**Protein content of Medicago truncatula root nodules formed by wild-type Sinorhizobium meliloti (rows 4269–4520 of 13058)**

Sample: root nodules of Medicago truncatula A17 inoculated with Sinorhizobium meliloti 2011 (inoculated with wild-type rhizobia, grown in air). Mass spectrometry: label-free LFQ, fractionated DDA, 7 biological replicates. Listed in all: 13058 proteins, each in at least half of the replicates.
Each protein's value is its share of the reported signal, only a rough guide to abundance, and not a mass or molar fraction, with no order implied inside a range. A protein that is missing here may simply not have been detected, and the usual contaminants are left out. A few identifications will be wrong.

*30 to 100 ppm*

| gene or accession | protein id | protein | matched species |
| --- | --- | --- | --- |
| 11405273 | G7ITE8 | Putative Ubiquitin-binding domain-containing protein | Medicago truncatula |
| 11406222 | G7JV66 | 5-oxoprolinase | Medicago truncatula |
| 11406364 | G7JIW9 | Cwf15/cwc15 cell cycle control protein | Medicago truncatula |
| 11407852 | G7K2N1 | Acyltransferase | Medicago truncatula |
| 11409261 | G7J0R5 | Putative Zinc finger, RanBP2-type, nucleotide-binding alpha-beta plait domain-containing protein | Medicago truncatula |
| 11409414 | G7L5H7 | E3 ubiquitin-protein ligase | Medicago truncatula |
| 11409629 | G7LD89 | GTP-binding elongation factor Tu family protein | Medicago truncatula |
| 11410191 | G7IKZ9 | Polygalacturonase plant-like protein | Medicago truncatula |
| 11411729 | G7ISW5 | Outer arm dynein light chain 1 | Medicago truncatula |
| 11412766 | G7IKL0 | Peroxisome biogenesis-like protein | Medicago truncatula |
| 11412878 | G7L7D6 | Derlin | Medicago truncatula |
| 11413488 | G7K9G9 | Putative tetratricopeptide-like helical domain-containing protein | Medicago truncatula |
| 11414248 | G7I4I7 | Nucleobase-ascorbate transporter-like protein | Medicago truncatula |
| 11415562 | G7K401 | Conserved oligomeric Golgi complex subunit 6 | Medicago truncatula |
| 11416403 | G7ITD0 | Cyclin T1 | Medicago truncatula |
| 11417344 | G7I642 | Plant invertase/pectin methylesterase inhibitor | Medicago truncatula |
| 11417615 | G7J3P7 | Putative small GTPase superfamily, P-loop containing nucleoside triphosphate hydrolase | Medicago truncatula |
| 11418054 | G7KDY4 | Glutathione S-transferase, amino-terminal domain protein | Medicago truncatula |
| 11419047 | B7FIJ3 | Uroporphyrinogen decarboxylase | Medicago truncatula |
| 11419391 | G7IYE3 | Methylesterase | Medicago truncatula |
| 11419658 | G7K0Q8 | Pre-mRNA-splicing factor cwc24 | Medicago truncatula |
| 11420281 | G7KNT9 | 4,5-DOPA dioxygenase extradiol-like protein | Medicago truncatula |
| 11421377 | G7I3E3 | Appr-1-P processing enzyme family protein | Medicago truncatula |
| 11421774 | B7FL93 | 2-methoxy-6-polyprenyl-1,4-benzoquinol methylase, mitochondrial | Medicago truncatula |
| 11422697 | G7J3R9 | Asparagine synthetase [glutamine-hydrolyzing] | Medicago truncatula |
| 11423046 | G7L8A9 | Nucleolysin TIAR-like protein | Medicago truncatula |
| 11424389 | G7J3V3 | CBS/octicosapeptide/phox/Bemp1 (PB1) domain protein | Medicago truncatula |
| 11424645 | G7JQ33 | Drug resistance transporter-like ABC domain protein | Medicago truncatula |
| 11424648 | G7IDA8 | Regulator of Vps4 activity in the MVB pathway protein | Medicago truncatula |
| 11425140 | Q2HVA3 | COPI associated protein | Medicago truncatula |
| 11425190 | G7J6T9 | Phosphomevalonate kinase | Medicago truncatula |
| 11428849 | G7K8K5 | Calcium-dependent kinase | Medicago truncatula |
| 11429146 | B7FGM9 | Calcium load-activated calcium channel | Medicago truncatula |
| 11429352 | G7K0Q1 | Transmembrane 9 superfamily member | Medicago truncatula |
| 11429483 | G7K253 | Nucleotide-binding protein, putative | Medicago truncatula |
| 11429873 | G7JRB1 | Adenylate kinase | Medicago truncatula |
| 11429918 | G7KT78 | DUF538 family protein | Medicago truncatula |
| 11430018 | G7KSS4 | Alpha-L-arabinofuranosidase/beta-D-xylosidase | Medicago truncatula |
| 11430741 | G7KS23 | WPP domain interacting tail-anchored protein | Medicago truncatula |
| 11431865 | G7IUF9 | Glycosyltransferase | Medicago truncatula |
| 11431976 | G7K3F8 | Small nuclear ribonucleoprotein-associated protein | Medicago truncatula |
| 11432260 | A2Q3G0 | DnaJ heat shock amino-terminal domain protein | Medicago truncatula |
| 11432847 | G7L416 | Tubulin gamma chain | Medicago truncatula |
| 11432954 | G7L3X8 | Rhodanese/cell cycle control phosphatase superfamily protein | Medicago truncatula |
| 11433338 | G7L2W4 | Putative transcription factor ssDNA-binding-TF family | Medicago truncatula |
| 11433421 | A0FK63 | PHD finger alfin-like protein | Medicago truncatula |
| 11434901 | G7KHI4 | Polyribonucleotide nucleotidyltransferase | Medicago truncatula |
| 11434915 | G7JW74 | Transformation/transcription domain associated protein | Medicago truncatula |
| 11435052 | G7J2Q1 | Suppressor OF protein silencing protein | Medicago truncatula |
| 11435184 | G7J6B0 | Gibberellin receptor GID1 | Medicago truncatula |
| 11435669 | G7JA39 | Ubiquitinyl hydrolase 1 | Medicago truncatula |
| 11437150 | G7KM70 | DEAD-box ATP-dependent RNA helicase-like protein | Medicago truncatula |
| 11437259 | G7LGG5 | Sucrose non-fermenting-like kinase 2 family protein | Medicago truncatula |
| 11437405 | G7JYH8 | Uncharacterized protein | Medicago truncatula |
| 11437512 | B7FM72 | Heat shock transcription factor B2A | Medicago truncatula |
| 11437745 | G7JRR7 | ADP-ribosylation factor-like protein A1D | Medicago truncatula |
| 11437832 | G7IFM9 | Prolyl 4-hydroxylase subunit alpha-like protein | Medicago truncatula |
| 11438790 | G7JRN8 | Cinnamyl-alcohol dehydrogenase-like protein | Medicago truncatula |
| 11439130 | G7JNU4 | Putative peptidase Do | Medicago truncatula |
| 11439388 | G7JRS3 | Vacuolar protein sorting-associated protein 28 homolog | Medicago truncatula |
| 11439883 | G7LDJ8 | Cytochrome P450 family protein | Medicago truncatula |
| 11439965 | G7K7Y8 | Peptidylprolyl isomerase | Medicago truncatula |
| 11441035 | G7LGI5 | Respiratory burst oxidase-like protein D | Medicago truncatula |
| 11441239 | G7JFF6 | Purple acid phosphatase | Medicago truncatula |
| 11441303 | G7IP30 | Metallo-hydrolase/oxidoreductase superfamily protein | Medicago truncatula |
| 11441379 | G7JDH9 | Protein DETOXIFICATION | Medicago truncatula |
| 11441578 | G7INL3 | Putative cucumisin | Medicago truncatula |
| 11442894 | G7JUZ3 | DEAD-box ATP-dependent RNA helicase 29 | Medicago truncatula |
| 11443459 | G7JNP0 | Putative WW domain, SAC domain-containing protein | Medicago truncatula |
| 11443980 | G7JPN6 | 50S ribosomal protein L34 | Medicago truncatula |
| 11444220 | A2Q4U9 | C2 | Medicago truncatula |
| 11444230 | G7J900 | Transcription elongation factor SPT4 homolog | Medicago truncatula |
| 11445049 | G7JTL7 | Oberon-like protein | Medicago truncatula |
| 11445857 | G7ILU2 | Fasciclin domain protein | Medicago truncatula |
| 11446253 | G7JKW9 | Low molecular weight tyrosine-phosphatase, putative | Medicago truncatula |
| 11446412 | G7J2I4 | Serine/threonine protein phosphatase 2A regulatory subunit | Medicago truncatula |
| 25479449 | A0A072TJM5 | Oligomeric component-related/COG complex component | Medicago truncatula |
| 25481878 | A0A072VCK7 | Putative replication factor A protein | Medicago truncatula |
| 25481941 | A0A072VEM6 | Transporter TRS120 | Medicago truncatula |
| 25482114 | A0A072VF81 | Plant/F18O14-17 protein | Medicago truncatula |
| 25482479 | I3T3M3 | WAT1-related protein | Medicago truncatula |
| 25483638 | A0A072VJ58 | TPX2 (Targeting protein for Xklp2) family protein | Medicago truncatula |
| 25484223 | A0A072VWM1 | Putative tetratricopeptide-like helical domain-containing protein | Medicago truncatula |
| 25484593 | A0A072VMA5 | Putative GYF domain, nucleotide-binding alpha-beta plait domain-containing protein | Medicago truncatula |
| 25484668 | A0A072VN46 | Cyclin-dependent kinase | Medicago truncatula |
| 25484726 | A0A072VNE4 | Peptidyl-prolyl cis-trans isomerase | Medicago truncatula |
| 25484846 | A0A072VPL4 | Probable tRNA N6-adenosine threonylcarbamoyltransferase | Medicago truncatula |
| 25484852 | A0A072VP11 | DNA-binding protein PD2 | Medicago truncatula |
| 25484994 | J7FDW0 | Putative sucrose/H+ symporter, plant, major facilitator superfamily domain-containing protein | Medicago truncatula |
| 25485490 | A0A072VRA4 | 50S ribosomal protein L15 | Medicago truncatula |
| 25486617 | B7FGQ9 | DUF538 family protein | Medicago truncatula |
| 25486850 | A0A072VJ28 | Glucan synthase-like protein | Medicago truncatula |
| 25487774 | I3T5Y3 | Adaptin ear-binding coat-associated protein 1 | Medicago truncatula |
| 25487990 | G7ZYY2 | Transmembrane protein | Medicago truncatula |
| 25488602 | A0A072V4A1 | DCD (Development and cell death) domain protein | Medicago truncatula |
| 25488987 | A0A072UXT2 | Cell differentiation RCD1-like protein | Medicago truncatula |
| 25489181 | A0A072UXL1 | Deoxyuridine 5-triphosphate nucleotidohydrolase | Medicago truncatula |
| 25489547 | A0A072UZR6 | LRR receptor-like kinase | Medicago truncatula |
| 25489703 | A0A072V1X2 | 1-aminocyclopropane-1-carboxylate oxidase | Medicago truncatula |
| 25490931 | A0A072UXN6 | Clathrin heavy chain | Medicago truncatula |
| 25491359 | A0A072UH44 | DUF2921 family protein | Medicago truncatula |
| 25492103 | A0A072UIY1 | TraB family protein | Medicago truncatula |
| 25492457 | A0A072UKW9 | RNA ligase, putative | Medicago truncatula |
| 25492980 | A0A072UN66 | Appr-1-P processing enzyme family protein | Medicago truncatula |
| 25493068 | A0A072UMG5 | Cytochrome P450 family flavone synthase | Medicago truncatula |
| 25493300 | A0A072UZG5 | Methyltransferase/nucleic acid-binding protein | Medicago truncatula |
| 25493428 | A0A072UNN4 | E3 ubiquitin-protein ligase UPL1-like protein | Medicago truncatula |
| 25493522 | A0A072UR47 | FRIGIDA-like protein | Medicago truncatula |
| 25493901 | A0A072URQ8 | ABC transporter B family protein | Medicago truncatula |
| 25494254 | A0A072URX8 | 4-coumarate:CoA ligase-like protein | Medicago truncatula |
| 25495590 | G7ZY50 | Putative ascorbate ferrireductase (Transmembrane) | Medicago truncatula |
| 25495726 | A0A072UI25 | Chromatin remodeling complex subunit | Medicago truncatula |
| 25495862 | A0A072U911 | Uncharacterized protein | Medicago truncatula |
| 25496103 | G8A0S6 | Fructose-1,6-bisphosphatase, cytosolic | Medicago truncatula |
| 25496956 | A0A072UC24 | Coiled-coil vesicle tethering protein, putative | Medicago truncatula |
| 25498522 | A0A072UAU4 | 2OG-Fe(II) oxygenase family oxidoreductase | Medicago truncatula |
| 25498779 | A0A072U091 | Electron transport SCO1/SenC family protein, putative | Medicago truncatula |
| 25499820 | A0A072TVG7 | Ubiquitin receptor RAD23 | Medicago truncatula |
| 25499972 | A0A072U1P3 | Putative strictosidine synthase transcription factor WD40-like family | Medicago truncatula |
| 25500559 | A0A072TM56 | Lung seven transmembrane receptor family protein | Medicago truncatula |
| 25500614 | A0A072TYD9 | Pyruvate dehydrogenase E1 component subunit alpha | Medicago truncatula |
| 25500636 | A0A072TYG4 | GRF1-interacting factor-like protein | Medicago truncatula |
| 25500936 | A0A072TNF5 | NAD(P)-binding rossmann-fold protein | Medicago truncatula |
| 25501826 | A0A072TT93 | Ribosomal-like protein, putative | Medicago truncatula |
| 25502255 | A0A072TVY3 | Putative xaa-Pro dipeptidase | Medicago truncatula |
| 25502340 | A0A072TQM8 | Octicosapeptide/phox/Bem1p domain kinase superfamily protein | Medicago truncatula |
| A0A072TLP7 | A0A072TLP7 | Plant/F1L3-4 protein, putative | Medicago truncatula |
| A0A072U2N8 | A0A072U2N8 | Dehydrogenase/reductase SDR family protein | Medicago truncatula |
| A0A072U9U2 | A0A072U9U2 | Sorbitol dehydrogenase-like protein | Medicago truncatula |
| A0A072UF47 | A0A072UF47 | Epoxide hydrolase | Medicago truncatula |
| A0A072UIJ3 | A0A072UIJ3 | Aspartokinase | Medicago truncatula |
| A0A072US99 | A0A072US99 | 2-oxoglutarate-dependent dioxygenase | Medicago truncatula |
| A0A072UT92 | A0A072UT92 | Histone-arginine methyltransferase, putative | Medicago truncatula |
| A0A072UU33 | A0A072UU33 | 2OG-Fe(II) oxygenase family oxidoreductase | Medicago truncatula |
| A0A072V0E0 | A0A072V0E0 | Casein kinase II subunit beta | Medicago truncatula |
| A0A072V1T0 | A0A072V1T0 | DUF668 family protein | Medicago truncatula |
| A0A072V2B2 | A0A072V2B2 | Putative presenilin/signal peptide peptidase | Medicago truncatula |
| A0A072V4M1 | A0A072V4M1 | Putative transcription factor WD40-like family | Medicago truncatula |
| A0A072V555 | A0A072V555 | ATP-dependent (S)-NAD(P)H-hydrate dehydratase | Medicago truncatula |
| A0A072V8C7 | A0A072V8C7 | 3-oxoacyl-(Acyl carrier) synthase II | Medicago truncatula |
| A0A072V9B4 | A0A072V9B4 | Ribosomal protein L1p/L10e family protein | Medicago truncatula |
| A0A072VCM9 | A0A072VCM9 | AKAP7 25 RNA ligase-like domain protein | Medicago truncatula |
| A0A072VFI4 | A0A072VFI4 | Filament-plant-like protein | Medicago truncatula |
| A0A072VQK3 | A0A072VQK3 | Lipase | Medicago truncatula |
| A2Q2G1 | A2Q2G1 | Pre-mRNA processing ribonucleoprotein, binding region | Medicago truncatula |
| A2Q570 | A2Q570 | Beta-galactosidase | Medicago truncatula |
| aarF | aarF | putative ubiquinone biosynthesis protein | Sinorhizobium meliloti |
| APY2 | Q84UD8 | Apyrase-like protein | Medicago truncatula |
| aroC | aroC | putative chorismate synthase | Sinorhizobium meliloti |
| ehuA | ehuA | ABC-type ectoine/hydroxyectoine transport system,ATP binding protein | Sinorhizobium meliloti |
| fadB | fadB | Putative fatty oxidation complex alpha subunit | Sinorhizobium meliloti |
| fmt | fmt | putative methionyl-tRNA formyltransferase | Sinorhizobium meliloti |
| G7IAE0 | G7IAE0 | Flap endonuclease 1 | Medicago truncatula |
| G7IAU4 | G7IAU4 | Sulfhydryl oxidase | Medicago truncatula |
| G7IBG9 | G7IBG9 | Microtubule associated protein, MAP65/ASE1 family protein | Medicago truncatula |
| G7IJS0 | G7IJS0 | Brain and reproductive organ-expressed protein | Medicago truncatula |
| G7IV17 | G7IV17 | Cellulose synthase E1-like protein | Medicago truncatula |
| G7J0C0 | G7J0C0 | Aminoalcoholphosphotransferase | Medicago truncatula |
| G7J2B7 | G7J2B7 | Multiple inositol polyphosphate phosphatase PhyIIa protein | Medicago truncatula |
| G7JJ71 | G7JJ71 | Peroxidase | Medicago truncatula |
| G7JKI7 | G7JKI7 | Rho GDP-dissociation inhibitor-like protein | Medicago truncatula |
| G7JNU5 | G7JNU5 | Nucleobase-ascorbate transporter-like protein | Medicago truncatula |
| G7JPY4 | G7JPY4 | Delta-1-pyrroline-5-carboxylate dehydrogenase | Medicago truncatula |
| G7JU06 | G7JU06 | Phosphoglycerate mutase family protein | Medicago truncatula |
| G7JWJ8 | G7JWJ8 | Putative GOSR2/Membrin/Bos1 | Medicago truncatula |
| G7JZ95 | G7JZ95 | BSD domain protein | Medicago truncatula |
| G7K088 | G7K088 | DNA-directed RNA polymerase II 8.2 kDa protein | Medicago truncatula |
| G7K8M5 | G7K8M5 | Aspartate carbamoyltransferase 1 | Medicago truncatula |
| G7KFF7 | G7KFF7 | Serine/Threonine kinase family protein | Medicago truncatula |
| G7KGB4 | G7KGB4 | D-2-hydroxyglutarate dehydrogenase | Medicago truncatula |
| G7KGK1 | G7KGK1 | Glycosyltransferase family protein | Medicago truncatula |
| G7KTB1 | G7KTB1 | Putative trafficking protein particle complex subunit 2 | Medicago truncatula |
| G7KW58 | G7KW58 | Hydroxyproline-rich glycoprotein family protein | Medicago truncatula |
| G7KX95 | G7KX95 | Alpha-mannosidase | Medicago truncatula |
| G7L2Q2 | G7L2Q2 | Kinase family protein | Medicago truncatula |
| G7L5Z2 | G7L5Z2 | 1,4-alpha-glucan-branching enzyme 1, chloroplastic/amyloplastic | Medicago truncatula |
| G7L865 | G7L865 | Lactoylglutathione lyase | Medicago truncatula |
| G7LBZ0 | G7LBZ0 | Thiamine pyrophosphokinase | Medicago truncatula |
| gal | gal | Putative D-galactose 1-dehydrogenase | Sinorhizobium meliloti |
| hisI | hisI | Putative phosphoribosyl-AMP cyclohydrolase | Sinorhizobium meliloti |
| hypM | hypM | ABC transporter periplasmic hydroxyproline-binding protein | Sinorhizobium meliloti |
| I3S756 | I3S756 | UPF0533 C5orf44-like protein | Medicago truncatula |
| I3SDL1 | I3SDL1 | Glycolipid transfer protein (GLTP) family protein | Medicago truncatula |
| I3SLJ0 | I3SLJ0 | Ribosomal protein L18ae family protein | Medicago truncatula |
| I3SS52 | I3SS52 | Calcium-binding EF hand protein | Medicago truncatula |
| ID:35917593 | ID:35917593 | Hypothetical protein | Sinorhizobium meliloti |
| ID:35917884 | ID:35917884 | monooxygenase | Sinorhizobium meliloti |
| ID:35918665 | ID:35918665 | Hypothetical protein | Sinorhizobium meliloti |
| ID:35918720 | ID:35918720 | hypothetical protein | Sinorhizobium meliloti |
| ID:35920712 | ID:35920712 | Aminotransferase | Sinorhizobium meliloti |
| ID:35937504 | ID:35937504 | ABC transporter,ATP-binding protein,likely transports mannose,L-lyxose,glucose and sorbose | Sinorhizobium meliloti |
| ID:35966477 | ID:35966477 | hypothetical protein | Sinorhizobium meliloti |
| ID:35966542 | ID:35966542 | putative transcriptional regulator | Sinorhizobium meliloti |
| ID:35966568 | ID:35966568 | hypothetical protein | Sinorhizobium meliloti |
| ID:35966712 | ID:35966712 | hypothetical protein | Sinorhizobium meliloti |
| ID:35966720 | ID:35966720 | putative ABC transporter ATP-binding transmembrane protein | Sinorhizobium meliloti |
| ID:35967219 | ID:35967219 | Hypothetical protein | Sinorhizobium meliloti |
| ID:35967273 | ID:35967273 | hypothetical protein | Sinorhizobium meliloti |
| ID:35967483 | ID:35967483 | Oxidoreductase UbiH/COQ6 family | Sinorhizobium meliloti |
| ID:35968702 | ID:35968702 | Putative acetyltransferase | Sinorhizobium meliloti |
| ID:35968829 | ID:35968829 | hypothetical protein | Sinorhizobium meliloti |
| ID:35973304 | ID:35973304 | putative transmembrane protein | Sinorhizobium meliloti |
| ID:35973445 | ID:35973445 | hypothetical protein | Sinorhizobium meliloti |
| irr | irr | Putative iron response regulator | Sinorhizobium meliloti |
| lolD | lolD | putative lipoprotein-releasing system ATP-binding protein | Sinorhizobium meliloti |
| lpxK | lpxK | Putative tetraacyldisaccharide 4-kinase | Sinorhizobium meliloti |
| MaT6 | F4ZG55 | HXXXD-type acyl-transferase family protein | Medicago truncatula |
| metZ | metZ | putative O-succinylhomoserine sulfhydrylase | Sinorhizobium meliloti |
| moaA | moaA | putative molybdenum cofactor biosynthesis protein | Sinorhizobium meliloti |
| mscL | mscL | putative large-conductance mechanosensitive channel transmembrane protein | Sinorhizobium meliloti |
| MTR_1g075460 | G7I4S2 | Plastid developmental protein DAG | Medicago truncatula |
| MTR_2g029960 | G7IJV4 | SIT4 phosphatase-associated family protein | Medicago truncatula |
| MTR_2g030630 | G7IKY4 | Translocon outer complex protein | Medicago truncatula |
| MTR_2g093960 | G7IKT3 | C2H2-type zinc finger protein | Medicago truncatula |
| MTR_3g040440 | A0A072V5N7 | 2OG-Fe(II) oxygenase family oxidoreductase | Medicago truncatula |
| MTR_3g098780 | G7J3B5 | Putative aminoacyltransferase, E1 ubiquitin-activating enzyme | Medicago truncatula |
| MTR_4g024940 | G7JFU3 | Arginase family protein | Medicago truncatula |
| MTR_4g074920 | G7JNJ4 | p-loop nucleoside triphosphate hydrolase superfamily protein | Medicago truncatula |
| MTR_4g112045 | A0A072V1U6 | DnaJ heat shock amino-terminal domain protein | Medicago truncatula |
| MTR_5g030920 | A9YWR7 | Nodulation receptor kinase | Medicago truncatula |
| MTR_5g063580 | A7KH69 | Nodule Cysteine-Rich (NCR) secreted peptide | Medicago truncatula |
| MTR_5g069530 | A7KHE5 | Nodule Cysteine-Rich (NCR) secreted peptide | Medicago truncatula |
| MTR_6g023320 | G7KNL1 | Putative | Medicago truncatula |
| MTR_6g081810 | G7KM48 | Protein DETOXIFICATION | Medicago truncatula |
| MTR_7g093200 | G7KVD5 | Microsomal omega-3 fatty acid desaturase | Medicago truncatula |
| MTR_7g094600 | I3SBH6 | Glutathione peroxidase | Medicago truncatula |
| MTR_7g108340 | G7KRT0 | Cullin 3B | Medicago truncatula |
| MTR_8g016310 | A0A072TLJ4 | Protein ROOT HAIR DEFECTIVE 3 homolog | Medicago truncatula |
| MTR_8g039130 | G7LG17 | Nodule Cysteine-Rich (NCR) secreted peptide | Medicago truncatula |
| MTR_8g072150 | G7L767 | PPR containing plant-like protein | Medicago truncatula |
| MTR_8g092670 | G7LC97 | Uncharacterized protein | Medicago truncatula |
| MTR_8g094780 | G7LFP6 | CBS/octicosapeptide/phox/Bemp1 (PB1) domain protein | Medicago truncatula |
| nodN2 | nodN2 | Putative nodulation protein | Sinorhizobium meliloti |
| nodQ1 | nodQ1 | NodQ1 ATP-sulfurylase large subunit-APS kinase | Sinorhizobium meliloti |
| nuoH | nuoH | putative NADH dehydrogenase I chain H transmembrane protein | Sinorhizobium meliloti |
| pckR | pckR | Putative phosphoenolpyruvate carboxykinase regulator transcription regulator | Sinorhizobium meliloti |
| pdxR | pdxR | 4-phospho-D-erythronate dehydrogenase | Sinorhizobium meliloti |
| phnA | phnA | putative alkylphosphonate uptake protein | Sinorhizobium meliloti |
| ppiA | ppiA | Putative peptidyl-prolyl cis-trans isomerase A signal peptide protein | Sinorhizobium meliloti |
| pth | pth | putative peptidyl-tRNA hydrolase | Sinorhizobium meliloti |
| ptrB | ptrB | putative protease II oligopeptidase B hydrolase serine protease | Sinorhizobium meliloti |
| pyrB | pyrB | putative aspartate carbamoyltransferase catalytic chain | Sinorhizobium meliloti |
| relA | relA | Putative GTP pyrophosphokinase (ATP:GTP 3-pyrophosphotransferase) | Sinorhizobium meliloti |
| rhoGDI1 | Q705X4 | Putative Rho protein GDP-dissociation inhibitor | Medicago truncatula |
| sdhC | sdhC | putative succinate dehydrogenase cytochrome B-556 subunit transmembrane protein | Sinorhizobium meliloti |
| SEOe | Q2HUY0 | Putative sieve element occlusion | Medicago truncatula |
| SPP1 | Q9FQ10 | Putative sucrose-phosphate phosphatase | Medicago truncatula |
| tag | tag | putative DNA-3-methyladenine glycosylase I | Sinorhizobium meliloti |
| tolQ | tolQ | Putative transport transmembrane protein | Sinorhizobium meliloti |
| trpC | trpC | putative indole-3-glycerol phosphate synthase (IGPS) tryptophan biosynthesis lyase decarboxylase | Sinorhizobium meliloti |
| truB | truB | putative tRNA pseudouridine synthase B | Sinorhizobium meliloti |
| ZIP7 | Q6VM15 | Metal transport protein | Medicago truncatula |